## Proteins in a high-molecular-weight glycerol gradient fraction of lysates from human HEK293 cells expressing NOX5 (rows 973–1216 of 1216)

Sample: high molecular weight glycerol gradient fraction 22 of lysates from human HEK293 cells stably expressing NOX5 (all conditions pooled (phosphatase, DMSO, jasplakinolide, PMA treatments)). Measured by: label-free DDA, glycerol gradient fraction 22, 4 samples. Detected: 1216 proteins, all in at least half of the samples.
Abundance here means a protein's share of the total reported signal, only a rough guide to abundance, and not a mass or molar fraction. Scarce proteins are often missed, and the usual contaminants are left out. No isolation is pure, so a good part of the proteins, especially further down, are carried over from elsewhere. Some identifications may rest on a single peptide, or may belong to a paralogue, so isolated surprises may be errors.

973. VARS1 (Valine--tRNA ligase) [P26640] [26 ppm]
974. TOMM40 (Mitochondrial import receptor subunit TOM40 homolog) [O96008] [26 ppm, annotated in: mitochondrion]
975. PYCR2 (Pyrroline-5-carboxylate reductase 2) [Q96C36] [26 ppm, annotated in: cytoplasm and mitochondrion]
976. TARDBP (TAR DNA-binding protein 43) [Q13148] [26 ppm, annotated in: nucleus and cytoplasm]
977. YIF1B (Protein YIF1B) [Q5BJH7] [26 ppm, annotated in: endoplasmic reticulum and Golgi]
978. PCYOX1 (Prenylcysteine oxidase 1) [Q9UHG3] [26 ppm, annotated in: lysosome]
979. ANXA7 (Annexin A7) [P20073] [26 ppm]
980. KIF5B (Kinesin-1 heavy chain) [P33176] [25 ppm, annotated in: cytoplasm and cytoskeleton]
981. LSM14A (Protein LSM14 homolog A) [Q8ND56] [25 ppm, annotated in: cytoplasm and p-body]
982. COLGALT1 (Procollagen galactosyltransferase 1) [Q8NBJ5] [25 ppm, annotated in: endoplasmic reticulum]
983. PRMT1 (Protein arginine N-methyltransferase 1) [Q99873] [25 ppm, annotated in: nucleus and nucleoplasm]
984. MAP1B (Microtubule-associated protein 1B) [P46821] [25 ppm, annotated in: cytoplasm and cytoskeleton]
985. RAB13 (Ras-related protein Rab-13) [P51153] [25 ppm, annotated in: cell membrane and cytoplasmic vesicle membrane]
986. PDCD5 (Programmed cell death protein 5) [O14737] [25 ppm]
987. FTL (Ferritin light chain) [P02792] [25 ppm, annotated in: cytoplasmic vesicle and autophagosome]
988. GSK3A (Glycogen synthase kinase-3 alpha) [P49840] [25 ppm]
989. SRP19 (Signal recognition particle 19 kDa protein) [P09132] [25 ppm, annotated in: cytoplasm and nucleus]
990. PRPF19 (Pre-mRNA-processing factor 19) [Q9UMS4] [25 ppm, annotated in: nucleus and nucleoplasm]
991. ATXN10 (Ataxin-10) [Q9UBB4] [25 ppm, annotated in: cytoplasm and perinuclear region]
992. HNRNPF (Heterogeneous nuclear ribonucleoprotein F) [P52597] [25 ppm, annotated in: nucleus and nucleoplasm]
993. STK24 (Serine/threonine-protein kinase 24) [Q9Y6E0] [24 ppm, annotated in: cytoplasm and nucleus]
994. LRRC40 (Leucine-rich repeat-containing protein 40) [Q9H9A6] [24 ppm]
995. STRN3 (Striatin-3) [Q13033] [24 ppm, annotated in: cytoplasm and membrane]
996. HACL1 (2-hydroxyacyl-CoA lyase 1) [Q9UJ83] [24 ppm, annotated in: peroxisome]
997. DPM3 (Dolichol-phosphate mannosyltransferase subunit 3) [Q9P2X0] [24 ppm, annotated in: endoplasmic reticulum]
998. PGK1 (Phosphoglycerate kinase 1) [P00558] [24 ppm, annotated in: cytoplasm and cytosol]
999. DNAJB6 (DnaJ homolog subfamily B member 6) [O75190] [24 ppm, annotated in: cytoplasm and perinuclear region]
1000. CD59 (CD59 glycoprotein) [P13987] [24 ppm, annotated in: cell membrane and secreted]
1001. EDC4 (Enhancer of mRNA-decapping protein 4) [Q6P2E9] [24 ppm, annotated in: cytoplasm and p-body]
1002. DHODH (Dihydroorotate dehydrogenase (quinone), mitochondrial) [Q02127] [23 ppm, annotated in: mitochondrion]
1003. ACTR10 (Actin-related protein 10) [Q9NZ32] [23 ppm, annotated in: cytoplasm and cytoskeleton]
1004. PPAT (Amidophosphoribosyltransferase) [Q06203] [23 ppm]
1005. HUWE1 (E3 ubiquitin-protein ligase HUWE1) [Q7Z6Z7] [23 ppm, annotated in: cytoplasm and nucleus]
1006. TBRG4 (FAST kinase domain-containing protein 4) [Q969Z0] [23 ppm, annotated in: mitochondrion]
1007. ACBD5 (Acyl-CoA-binding domain-containing protein 5) [Q5T8D3] [23 ppm, annotated in: peroxisome]
1008. HCFC1 (Host cell factor 1) [P51610] [23 ppm, annotated in: cytoplasm and nucleus]
1009. SSRP1 (FACT complex subunit SSRP1) [Q08945] [23 ppm, annotated in: nucleus and nucleolus]
1010. AGPS (Alkyldihydroxyacetonephosphate synthase, peroxisomal) [O00116] [23 ppm, annotated in: peroxisome]
1011. RAB9A (Ras-related protein Rab-9A) [P51151] [23 ppm, annotated in: cell membrane and endoplasmic reticulum]
1012. JUP (Junction plakoglobin) [P14923] [23 ppm, annotated in: cell junction and adherens junction]
1013. DPM1 (Dolichol-phosphate mannosyltransferase subunit 1) [O60762] [23 ppm, annotated in: endoplasmic reticulum]
1014. HPRT1 (Hypoxanthine-guanine phosphoribosyltransferase) [P00492] [22 ppm, annotated in: cytoplasm]
1015. FAM241A (Uncharacterized protein FAM241A) [Q8N8J7] [22 ppm, annotated in: membrane]
1016. PREB (Guanine nucleotide-exchange factor SEC12) [Q9HCU5] [22 ppm, annotated in: endoplasmic reticulum and nucleus]
1017. SLC7A5 (Large neutral amino acids transporter small subunit 1) [Q01650] [22 ppm, annotated in: apical cell membrane and cell membrane]
1018. EXOSC8 (Exosome complex component RRP43) [Q96B26] [22 ppm, annotated in: cytoplasm and nucleus]
1019. EXOSC6 (Exosome complex component MTR3) [Q5RKV6] [22 ppm, annotated in: cytoplasm and nucleus]
1020. SLC35A4 (SLC35A4 upstream open reading frame protein) [L0R6Q1] [22 ppm, annotated in: mitochondrion]
1021. EXOSC7 (Exosome complex component RRP42) [Q15024] [22 ppm, annotated in: nucleus and nucleolus]
1022. NCAPH (Condensin complex subunit 2) [Q15003] [22 ppm, annotated in: nucleus and cytoplasm]
1023. DNAJA3 (DnaJ homolog subfamily A member 3, mitochondrial) [Q96EY1] [22 ppm, annotated in: mitochondrion and cytoplasm]
1024. EMG1 (Ribosomal RNA small subunit methyltransferase NEP1) [Q92979] [22 ppm, annotated in: nucleus and nucleolus]
1025. RANBP10 (Ran-binding protein 10) [Q6VN20] [22 ppm, annotated in: cytoplasm and cytosol]
1026. ALCAM (CD166 antigen) [Q13740] [22 ppm, annotated in: cell membrane and cell projection]
1027. DNAAF5 (Dynein axonemal assembly factor 5) [Q86Y56] [22 ppm, annotated in: cytoplasm and dynein axonemal particle]
1028. DEGS1 (Sphingolipid delta(4)-desaturase DES1) [O15121] [21 ppm, annotated in: mitochondrion and endoplasmic reticulum]
1029. STIM1 (Stromal interaction molecule 1) [Q13586] [21 ppm, detected in 3 of 4, annotated in: cell membrane and endoplasmic reticulum]
1030. PDCD10 (Programmed cell death protein 10) [Q9BUL8] [21 ppm, annotated in: cytoplasm and Golgi]
1031. SNX1 (Sorting nexin-1) [Q13596] [21 ppm, annotated in: endosome membrane and Golgi]
1032. GPD2 (Glycerol-3-phosphate dehydrogenase, mitochondrial) [P43304] [21 ppm, annotated in: mitochondrion]
1033. TIMM44 (Mitochondrial import inner membrane translocase subunit TIM44) [O43615] [21 ppm, annotated in: mitochondrion]
1034. MCM2 (DNA replication licensing factor MCM2) [P49736] [21 ppm, annotated in: nucleus and chromosome]
1035. PTGES2 (Prostaglandin E synthase 2) [Q9H7Z7] [21 ppm, annotated in: Golgi and cytoplasm]
1036. MRTO4 (mRNA turnover protein 4 homolog) [Q9UKD2] [20 ppm, annotated in: nucleus and nucleolus]
1037. RPA1 (Replication protein A 70 kDa DNA-binding subunit) [P27694] [20 ppm, annotated in: nucleus and pml body]
1038. ATP6V1H (V-type proton ATPase subunit H) [Q9UI12] [20 ppm, annotated in: cytoplasmic vesicle and clathrin-coated vesicle membrane]
1039. GADD45GIP1 (Large ribosomal subunit protein mL64) [Q8TAE8] [20 ppm, annotated in: mitochondrion and nucleus]
1040. EIF4G2 (Eukaryotic translation initiation factor 4 gamma 2) [P78344] [20 ppm]
1041. PRKDC (DNA-dependent protein kinase catalytic subunit) [P78527] [20 ppm, detected in 3 of 4, annotated in: nucleus and nucleolus]
1042. POLDIP2 (Polymerase delta-interacting protein 2) [Q9Y2S7] [20 ppm, annotated in: mitochondrion and nucleus]
1043. NSF (Vesicle-fusing ATPase) [P46459] [20 ppm, annotated in: cytoplasm]
1044. SNRPC (U1 small nuclear ribonucleoprotein C) [P09234] [20 ppm, annotated in: nucleus]
1045. ECHS1 (Enoyl-CoA hydratase, mitochondrial) [P30084] [20 ppm, annotated in: mitochondrion]
1046. PFKL (ATP-dependent 6-phosphofructokinase, liver type) [P17858] [20 ppm, annotated in: cytoplasm]
1047. AFG3L2 (Mitochondrial inner membrane m-AAA protease component AFG3L2) [Q9Y4W6] [20 ppm, annotated in: mitochondrion]
1048. LSM2 (U6 snRNA-associated Sm-like protein LSm2) [Q9Y333] [20 ppm, annotated in: nucleus]
1049. CDS2 (Phosphatidate cytidylyltransferase 2) [O95674] [19 ppm, annotated in: endoplasmic reticulum]
1050. NSFL1C (NSFL1 cofactor p47) [Q9UNZ2] [19 ppm, annotated in: nucleus and Golgi]
1051. GPI (Glucose-6-phosphate isomerase) [P06744] [19 ppm, annotated in: cytoplasm and secreted]
1052. PPP2R5D (Serine/threonine-protein phosphatase 2A 56 kDa regulatory subunit delta isoform) [Q14738] [19 ppm, annotated in: cytoplasm and nucleus]
1053. PTGFRN (Prostaglandin F2 receptor negative regulator) [Q9P2B2] [19 ppm, annotated in: endoplasmic reticulum and Golgi]
1054. ANXA5 (Annexin A5) [P08758] [19 ppm]
1055. DAG1 (Dystroglycan 1) [Q14118] [19 ppm, annotated in: secreted and extracellular space]
1056. SLC27A4 (Long-chain fatty acid transport protein 4) [Q6P1M0] [19 ppm, annotated in: endoplasmic reticulum]
1057. HS2ST1 (Heparan sulfate 2-O-sulfotransferase 1) [Q7LGA3] [19 ppm, annotated in: Golgi]
1058. HARS1 (Histidine--tRNA ligase, cytoplasmic) [P12081] [19 ppm, annotated in: cytoplasm]
1059. BLMH (Bleomycin hydrolase) [Q13867] [18 ppm, annotated in: cytoplasm and cytoplasmic granule]
1060. STX5 (Syntaxin-5) [Q13190] [18 ppm, annotated in: endoplasmic reticulum and Golgi]
1061. STXBP3 (Syntaxin-binding protein 3) [O00186] [18 ppm, annotated in: cytoplasm and cytosol]
1062. AACS (Acetoacetyl-CoA synthetase) [Q86V21] [18 ppm, annotated in: cytoplasm and cytosol]
1063. ELP1 (Elongator complex protein 1) [O95163] [18 ppm, annotated in: cytoplasm and nucleus]
1064. TOR1AIP1 (Torsin-1A-interacting protein 1) [Q5JTV8] [18 ppm, annotated in: nucleus]
1065. REEP5 (Receptor expression-enhancing protein 5) [Q00765] [18 ppm, annotated in: endoplasmic reticulum and sarcoplasmic reticulum membrane]
1066. FAM20B (Glycosaminoglycan xylosylkinase) [O75063] [18 ppm, annotated in: Golgi]
1067. FLNB (Filamin-B) [O75369] [17 ppm, detected in 3 of 4, annotated in: cytoplasm and cell cortex]
1068. TRIP13 (Pachytene checkpoint protein 2 homolog) [Q15645] [17 ppm]
1069. ARFGEF2 (Brefeldin A-inhibited guanine nucleotide-exchange protein 2) [Q9Y6D5] [17 ppm, annotated in: cytoplasm and membrane]
1070. TMT1A (Thiol S-methyltransferase TMT1A) [Q9H8H3] [17 ppm, annotated in: lipid droplet and endoplasmic reticulum]
1071. NDUFB9 (NADH dehydrogenase [ubiquinone] 1 beta subcomplex subunit 9) [Q9Y6M9] [17 ppm, annotated in: mitochondrion]
1072. EPCAM (Epithelial cell adhesion molecule) [P16422] [17 ppm, annotated in: lateral cell membrane and cell junction]
1073. ZNF326 (DBIRD complex subunit ZNF326) [Q5BKZ1] [17 ppm, annotated in: nucleus]
1074. POLR2H (DNA-directed RNA polymerases I, II, and III subunit RPABC3) [P52434] [17 ppm, annotated in: nucleus and nucleolus]
1075. STX10 (Syntaxin-10) [O60499] [17 ppm, annotated in: Golgi]
1076. SEC16A (Protein transport protein Sec16A) [O15027] [17 ppm, annotated in: endoplasmic reticulum and Golgi]
1077. MAGT1 (Dolichyl-diphosphooligosaccharide--protein glycosyltransferase subunit MAGT1) [Q9H0U3] [17 ppm, annotated in: cell membrane and endoplasmic reticulum]
1078. CMSS1 (Protein CMSS1) [Q9BQ75] [17 ppm]
1079. PBDC1 (Protein PBDC1) [Q9BVG4] [17 ppm]
1080. LARP7 (La-related protein 7) [Q4G0J3] [17 ppm, annotated in: nucleus and nucleoplasm]
1081. UBE2NL (Putative ubiquitin-conjugating enzyme E2 N-like) [Q5JXB2] [16 ppm]
1082. SNU13 (NHP2-like protein 1) [P55769] [16 ppm, annotated in: nucleus and nucleolus]
1083. ATP13A1 (Endoplasmic reticulum transmembrane helix translocase) [Q9HD20] [16 ppm, annotated in: endoplasmic reticulum]
1084. ATXN2 (Ataxin-2) [Q99700] [16 ppm, annotated in: cytoplasm]
1085. ARMC8 (Armadillo repeat-containing protein 8) [Q8IUR7] [16 ppm, annotated in: nucleus and cytoplasm]
1086. MRI1 (Methylthioribose-1-phosphate isomerase) [Q9BV20] [16 ppm, annotated in: nucleus and cytoplasm]
1087. ATL2 (Atlastin-2) [Q8NHH9] [16 ppm, annotated in: endoplasmic reticulum]
1088. TRMT10C (tRNA methyltransferase 10 homolog C) [Q7L0Y3] [16 ppm, annotated in: mitochondrion]
1089. SDF2 (Stromal cell-derived factor 2) [Q99470] [16 ppm, annotated in: secreted]
1090. COPZ1 (Coatomer subunit zeta-1) [P61923] [16 ppm, annotated in: cytoplasm and Golgi]
1091. ALG5 (Dolichyl-phosphate beta-glucosyltransferase) [Q9Y673] [16 ppm, annotated in: endoplasmic reticulum]
1092. CTPS1 (CTP synthase 1) [P17812] [16 ppm, annotated in: cytoplasm and cytosol]
1093. COPS7A (COP9 signalosome complex subunit 7a) [Q9UBW8] [16 ppm, annotated in: cytoplasm and nucleus]
1094. MCM6 (DNA replication licensing factor MCM6) [Q14566] [15 ppm, annotated in: nucleus and chromosome]
1095. EMC3 (ER membrane protein complex subunit 3) [Q9P0I2] [15 ppm, annotated in: endoplasmic reticulum]
1096. SKIC3 (Superkiller complex protein 3) [Q6PGP7] [15 ppm, annotated in: cytoplasm and nucleus]
1097. DERA (Deoxyribose-phosphate aldolase) [Q9Y315] [15 ppm, annotated in: cytoplasm and cytoplasmic granule]
1098. PTK7 (Inactive tyrosine-protein kinase 7) [Q13308] [15 ppm, annotated in: membrane and cell junction]
1099. SRRT (Serrate RNA effector molecule homolog) [Q9BXP5] [15 ppm, annotated in: nucleus and nucleoplasm]
1100. COQ6 (Ubiquinone biosynthesis monooxygenase COQ6, mitochondrial) [Q9Y2Z9] [14 ppm, annotated in: mitochondrion and Golgi]
1101. NMT1 (Glycylpeptide N-tetradecanoyltransferase 1) [P30419] [14 ppm, annotated in: cytoplasm and cytosol]
1102. TBC1D15 (TBC1 domain family member 15) [Q8TC07] [14 ppm, annotated in: cytoplasm]
1103. AP3S1 (AP-3 complex subunit sigma-1) [Q92572] [14 ppm, annotated in: Golgi and cytoplasmic vesicle membrane]
1104. VMA22 (Vacuolar ATPase assembly protein VMA22) [Q96NT0] [14 ppm, annotated in: endosome and lysosome]
1105. PRPSAP2 (Phosphoribosyl pyrophosphate synthase-associated protein 2) [O60256] [14 ppm]
1106. TPR (Nucleoprotein TPR) [P12270] [14 ppm, annotated in: nucleus and nuclear pore complex]
1107. NDC1 (Nucleoporin NDC1) [Q9BTX1] [14 ppm, annotated in: nucleus and nuclear pore complex]
1108. TBCD (Tubulin-specific chaperone D) [Q9BTW9] [14 ppm, annotated in: cell junction and tight junction]
1109. MCM4 (DNA replication licensing factor MCM4) [P33991] [14 ppm, annotated in: nucleus and chromosome]
1110. CALD1 (Caldesmon) [Q05682] [14 ppm, annotated in: cytoplasm and cytoskeleton]
1111. MTDH (Protein LYRIC) [Q86UE4] [14 ppm, annotated in: endoplasmic reticulum and nucleus]
1112. PAFAH1B1 (Platelet-activating factor acetylhydrolase IB subunit beta) [P43034] [14 ppm, annotated in: cytoplasm and cytoskeleton]
1113. GOLGB1 (Golgin subfamily B member 1) [Q14789] [14 ppm, annotated in: Golgi]
1114. KLHDC4 (Kelch domain-containing protein 4) [Q8TBB5] [14 ppm]
1115. FANCD2 (Fanconi anemia group D2 protein) [Q9BXW9] [14 ppm, annotated in: nucleus]
1116. ETFA (Electron transfer flavoprotein subunit alpha, mitochondrial) [P13804] [13 ppm, annotated in: mitochondrion]
1117. TAGLN2 (Transgelin-2) [P37802] [13 ppm]
1118. COQ8A (Atypical kinase COQ8A, mitochondrial) [Q8NI60] [13 ppm, annotated in: mitochondrion]
1119. ABHD10 (Palmitoyl-protein thioesterase ABHD10, mitochondrial) [Q9NUJ1] [13 ppm, annotated in: mitochondrion]
1120. ELAC2 (Zinc phosphodiesterase ELAC protein 2) [Q9BQ52] [13 ppm, annotated in: mitochondrion and nucleus]
1121. GUSB (Beta-glucuronidase) [P08236] [13 ppm, annotated in: lysosome]
1122. RFC2 (Replication factor C subunit 2) [P35250] [13 ppm, annotated in: nucleus]
1123. CIAO2B (Cytosolic iron-sulfur assembly component 2B) [Q9Y3D0] [13 ppm, annotated in: nucleus and cytoplasm]
1124. PHAX (Phosphorylated adapter RNA export protein) [Q9H814] [13 ppm, annotated in: nucleus and nucleoplasm]
1125. CNOT1 (CCR4-NOT transcription complex subunit 1) [A5YKK6] [12 ppm, annotated in: cytoplasm and p-body]
1126. LSS (Lanosterol synthase) [P48449] [12 ppm, annotated in: endoplasmic reticulum]
1127. STAU1 (Double-stranded RNA-binding protein Staufen homolog 1) [O95793] [12 ppm, annotated in: cytoplasm and rough endoplasmic reticulum]
1128. ERAL1 (GTPase Era, mitochondrial) [O75616] [12 ppm, annotated in: mitochondrion]
1129. UCK2 (Uridine-cytidine kinase 2) [Q9BZX2] [12 ppm]
1130. GNB2 (Guanine nucleotide-binding protein G(I)/G(S)/G(T) subunit beta-2) [P62879] [12 ppm, detected in 3 of 4, annotated in: cytoplasm and perinuclear region]
1131. OSBPL9 (Oxysterol-binding protein-related protein 9) [Q96SU4] [12 ppm, annotated in: late endosome membrane and Golgi]
1132. TPD52L2 (Tumor protein D54) [O43399] [12 ppm]
1133. DNAJC10 (DnaJ homolog subfamily C member 10) [Q8IXB1] [12 ppm, annotated in: endoplasmic reticulum]
1134. RER1 (Protein RER1) [O15258] [12 ppm, annotated in: Golgi]
1135. SLFN11 (Schlafen family member 11) [Q7Z7L1] [12 ppm, annotated in: nucleus and chromosome]
1136. PARP1 (Poly [ADP-ribose] polymerase 1) [P09874] [12 ppm, annotated in: chromosome and nucleus]
1137. UBFD1 (Ubiquitin domain-containing protein UBFD1) [O14562] [12 ppm, detected in 3 of 4]
1138. MSH2 (DNA mismatch repair protein Msh2) [P43246] [12 ppm, detected in 3 of 4, annotated in: nucleus and chromosome]
1139. GOLGA5 (Golgin subfamily A member 5) [Q8TBA6] [11 ppm, annotated in: Golgi]
1140. TMPO (Lamina-associated polypeptide 2, isoforms beta/gamma) [P42167] [11 ppm, annotated in: nucleus and cytoplasm]
1141. PRPSAP1 (Phosphoribosyl pyrophosphate synthase-associated protein 1) [Q14558] [11 ppm]
1142. MAN2A1 (Alpha-mannosidase 2) [Q16706] [11 ppm, annotated in: Golgi]
1143. SMC4 (Structural maintenance of chromosomes protein 4) [Q9NTJ3] [11 ppm, annotated in: nucleus and cytoplasm]
1144. GLA (Alpha-galactosidase A) [P06280] [11 ppm, annotated in: lysosome]
1145. AGL (Glycogen debranching enzyme) [P35573] [11 ppm, annotated in: cytoplasm]
1146. EBNA1BP2 (Probable rRNA-processing protein EBP2) [Q99848] [11 ppm, detected in 3 of 4, annotated in: nucleus and nucleolus]
1147. MRPL20 (Large ribosomal subunit protein bL20m) [Q9BYC9] [11 ppm, annotated in: mitochondrion]
1148. TMEM106B (Transmembrane protein 106B) [Q9NUM4] [11 ppm, annotated in: late endosome membrane and lysosome]
1149. SPTBN1 (Spectrin beta chain, non-erythrocytic 1) [Q01082] [11 ppm, detected in 3 of 4, annotated in: cytoplasm and cytoskeleton]
1150. SMC2 (Structural maintenance of chromosomes protein 2) [O95347] [11 ppm, annotated in: nucleus and cytoplasm]
1151. UQCRH (Cytochrome b-c1 complex subunit 6, mitochondrial) [P07919] [11 ppm, annotated in: mitochondrion]
1152. EIF4G3 (Eukaryotic translation initiation factor 4 gamma 3) [O43432] [11 ppm]
1153. CLU (Clusterin) [P10909] [11 ppm, annotated in: secreted and cytoplasm]
1154. TXLNA (Alpha-taxilin) [P40222] [11 ppm]
1155. ECI2 (Enoyl-CoA delta isomerase 2) [O75521] [11 ppm, annotated in: mitochondrion and peroxisome]
1156. ELAVL2 (ELAV-like protein 2) [Q12926] [11 ppm, detected in 3 of 4]
1157. EHD4 (EH domain-containing protein 4) [Q9H223] [10 ppm, annotated in: early endosome membrane and recycling endosome membrane]
1158. TELO2 (Telomere length regulation protein TEL2 homolog) [Q9Y4R8] [10 ppm, annotated in: cytoplasm and membrane]
1159. BRI3BP (BRI3-binding protein) [Q8WY22] [9.9 ppm, annotated in: mitochondrion]
1160. PEBP1 (Phosphatidylethanolamine-binding protein 1) [P30086] [9.7 ppm, annotated in: cytoplasm]
1161. CDC42 (Cell division control protein 42 homolog) [P60953] [9.7 ppm, annotated in: cell membrane and cytoplasm]
1162. STX16 (Syntaxin-16) [O14662] [9.6 ppm, annotated in: Golgi and cytoplasm]
1163. ACTN4 (Alpha-actinin-4) [O43707] [9.6 ppm, detected in 3 of 4, annotated in: nucleus and cytoplasm]
1164. PAICS (Bifunctional phosphoribosylaminoimidazole carboxylase/phosphoribosylaminoimidazole succinocarboxamide synthetase) [P22234] [9.6 ppm]
1165. NFS1 (Cysteine desulfurase) [Q9Y697] [9.5 ppm, annotated in: mitochondrion and cytoplasm]
1166. NT5DC2 (5'-nucleotidase domain-containing protein 2) [Q9H857] [9.4 ppm, annotated in: cytoplasm]
1167. FUCA2 (Plasma alpha-L-fucosidase) [Q9BTY2] [9.4 ppm, annotated in: secreted]
1168. TTC5 (Tetratricopeptide repeat protein 5) [Q8N0Z6] [9.2 ppm, detected in 3 of 4, annotated in: nucleus and cytoplasm]
1169. IRF2BP2 (Interferon regulatory factor 2-binding protein 2) [Q7Z5L9] [9 ppm, detected in 3 of 4, annotated in: cytoplasm and nucleus]
1170. IPO11 (Importin-11) [Q9UI26] [8.9 ppm, annotated in: cytoplasm and nucleus]
1171. SNRNP40 (U5 small nuclear ribonucleoprotein 40 kDa protein) [Q96DI7] [8.9 ppm, annotated in: nucleus]
1172. RAE1 (mRNA export factor RAE1) [P78406] [8.9 ppm, detected in 2 of 4, annotated in: cytoplasm and nucleus]
1173. FARSB (Phenylalanine--tRNA ligase beta subunit) [Q9NSD9] [8.9 ppm, annotated in: cytoplasm]
1174. HMGCS1 (Hydroxymethylglutaryl-CoA synthase, cytoplasmic) [Q01581] [8.8 ppm, annotated in: cytoplasm]
1175. NELFE (Negative elongation factor E) [P18615] [8.8 ppm, annotated in: nucleus and chromosome]
1176. ZC3HAV1 (Zinc finger CCCH-type antiviral protein 1) [Q7Z2W4] [8.7 ppm, detected in 3 of 4, annotated in: cytoplasm and nucleus]
1177. CLCC1 (Chloride channel CLIC-like protein 1) [Q96S66] [8.6 ppm, annotated in: endoplasmic reticulum]
1178. STAM (Signal transducing adapter molecule 1) [Q92783] [8.4 ppm, annotated in: cytoplasm and early endosome membrane]
1179. HNRNPLL (Heterogeneous nuclear ribonucleoprotein L-like) [Q8WVV9] [8.3 ppm]
1180. RMND5A (E3 ubiquitin-protein transferase RMND5A) [Q9H871] [8.2 ppm, annotated in: nucleus and nucleoplasm]
1181. CDK5RAP3 (CDK5 regulatory subunit-associated protein 3) [Q96JB5] [8.1 ppm, annotated in: endoplasmic reticulum and cytoplasm]
1182. PFKM (ATP-dependent 6-phosphofructokinase, muscle type) [P08237] [8.1 ppm, annotated in: cytoplasm]
1183. SUCLG2 (Succinate--CoA ligase [GDP-forming] subunit beta, mitochondrial) [Q96I99] [7.9 ppm, detected in 2 of 4, annotated in: mitochondrion]
1184. NUP93 (Nuclear pore complex protein Nup93) [Q8N1F7] [7.8 ppm, annotated in: nucleus and nuclear pore complex]
1185. NAPA (Alpha-soluble NSF attachment protein) [P54920] [7.7 ppm, annotated in: cell membrane]
1186. CLINT1 (Clathrin interactor 1) [Q14677] [7.7 ppm, annotated in: cytoplasm and perinuclear region]
1187. ETFB (Electron transfer flavoprotein subunit beta) [P38117] [7.3 ppm, annotated in: mitochondrion]
1188. TMX3 (Protein disulfide-isomerase TMX3) [Q96JJ7] [7.3 ppm, annotated in: endoplasmic reticulum]
1189. ENSEMBL:ENSBTAP00000032840 ((Bos taurus) similar to apolipoprotein B, partial) [7.2 ppm]
1190. TLE3 (Transducin-like enhancer protein 3) [Q04726] [7.2 ppm, detected in 3 of 4, annotated in: nucleus]
1191. PCK2 (Phosphoenolpyruvate carboxykinase [GTP], mitochondrial) [Q16822] [7.1 ppm, annotated in: mitochondrion]
1192. CAMK2D (Calcium/calmodulin-dependent protein kinase type II subunit delta) [Q13557] [6.9 ppm, annotated in: cell membrane and sarcolemma]
1193. RBM39 (RNA-binding protein 39) [Q14498] [6.9 ppm, annotated in: nucleus]
1194. SEC23IP (SEC23-interacting protein) [Q9Y6Y8] [6.9 ppm, annotated in: cytoplasmic vesicle and copii-coated vesicle membrane]
1195. BIRC6 (Dual E2 ubiquitin-conjugating enzyme/E3 ubiquitin-protein ligase BIRC6) [Q9NR09] [6.8 ppm, annotated in: Golgi and endosome]
1196. EPB41L3 (Band 4.1-like protein 3) [Q9Y2J2] [6.7 ppm, annotated in: cytoplasm and cytoskeleton]
1197. LONP1 (Lon protease homolog, mitochondrial) [P36776] [6.6 ppm, annotated in: mitochondrion]
1198. SKIC2 (Superkiller complex protein 2) [Q15477] [6.2 ppm, detected in 3 of 4, annotated in: nucleus and cytoplasm]
1199. ABCF1 (ATP-binding cassette sub-family F member 1) [Q8NE71] [6 ppm, annotated in: cytoplasm and nucleus]
1200. HSPB1 (Heat shock protein beta-1) [P04792] [5.7 ppm, annotated in: cytoplasm and nucleus]
1201. NIPSNAP3A (Protein NipSnap homolog 3A) [Q9UFN0] [5.4 ppm, annotated in: cytoplasm and cytosol]
1202. CTNND1 (Catenin delta-1) [O60716] [5.3 ppm, annotated in: cell junction and adherens junction]
1203. ANXA4 (Annexin A4) [P09525] [5.1 ppm, annotated in: zymogen granule membrane]
1204. PLAA (Phospholipase A-2-activating protein) [Q9Y263] [4.7 ppm, annotated in: nucleus and cytoplasm]
1205. VPS25 (Vacuolar protein-sorting-associated protein 25) [Q9BRG1] [4.4 ppm, annotated in: cytoplasm and endosome membrane]
1206. MTERF3 (Transcription termination factor 3, mitochondrial) [Q96E29] [4.4 ppm, annotated in: mitochondrion]
1207. PRPS2 (Ribose-phosphate pyrophosphokinase 2) [P11908] [4.2 ppm, detected in 2 of 4]
1208. DBN1 (Drebrin) [Q16643] [4 ppm, detected in 3 of 4, annotated in: cytoplasm and cell projection]
1209. GFPT1 (Glutamine--fructose-6-phosphate aminotransferase [isomerizing] 1) [Q06210] [3.5 ppm, detected in 2 of 4]
1210. ARPC5 (Actin-related protein 2/3 complex subunit 5) [O15511] [3.5 ppm, detected in 2 of 4, annotated in: cytoplasm and cytoskeleton]
1211. FLII (Protein flightless-1 homolog) [Q13045] [3.3 ppm, annotated in: nucleus and cytoplasm]
1212. OGT (UDP-N-acetylglucosamine--peptide N-acetylglucosaminyltransferase 110 kDa subunit) [O15294] [3.3 ppm, detected in 2 of 4, annotated in: nucleus and cytoplasm]
1213. ADSL (Adenylosuccinate lyase) [P30566] [3.1 ppm]
1214. TRAFD1 (TRAF-type zinc finger domain-containing protein 1) [O14545] [2.7 ppm]
1215. KTN1 (Kinectin) [Q86UP2] [2.6 ppm, detected in 3 of 4, annotated in: endoplasmic reticulum]
1216. IDH3G (Isocitrate dehydrogenase [NAD] subunit gamma, mitochondrial) [P51553] [1.3 ppm, detected in 2 of 4, annotated in: mitochondrion]